# PA14_51010, RES domain-containing protein in Pseudomonas aeruginosa

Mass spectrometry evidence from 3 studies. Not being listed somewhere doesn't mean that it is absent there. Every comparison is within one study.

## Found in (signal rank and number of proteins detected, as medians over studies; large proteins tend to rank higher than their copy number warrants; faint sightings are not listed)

• pellicle biofilm  rank 1000 of 1800 (1 study)
• cultured cells  rank 1900 of 3600 (2 studies, 1700 to 2100)

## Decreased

• nutrient-replete growth vs 48 h nitrogen starvation — Pseudomonas aeruginosa UCBPP-PA14 cells in MOPS minimal medium — 1.9-fold (n=4)